# Macaca fascicularis NME2 – Nucleoside diphosphate kinase

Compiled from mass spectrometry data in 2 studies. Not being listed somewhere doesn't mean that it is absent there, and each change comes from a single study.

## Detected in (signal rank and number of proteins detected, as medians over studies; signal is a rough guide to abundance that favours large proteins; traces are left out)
* spinal cord  rank 130 of 5200 (1 study)
* cerebral cortex  rank 140 of 5300 (1 study)

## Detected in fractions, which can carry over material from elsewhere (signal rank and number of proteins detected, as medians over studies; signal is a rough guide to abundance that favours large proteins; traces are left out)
* cerebral cortex, synaptosomes  rank 480 of 7900 (1 study)